## Slc26a7, Anion exchange transporter in Mus musculus

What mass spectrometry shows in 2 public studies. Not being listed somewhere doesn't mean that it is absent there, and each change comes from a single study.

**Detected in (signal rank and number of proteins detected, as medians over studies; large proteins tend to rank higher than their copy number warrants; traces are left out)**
oocytes | #1200 of 3700 (1 study)

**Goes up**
oocytes isolated from mouse ovaries | postnatal day 15 vs day 10 | 4.8× (n=6)

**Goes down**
oocytes isolated from mouse ovaries | postnatal day 21 vs day 15 | 5.5× (n=6)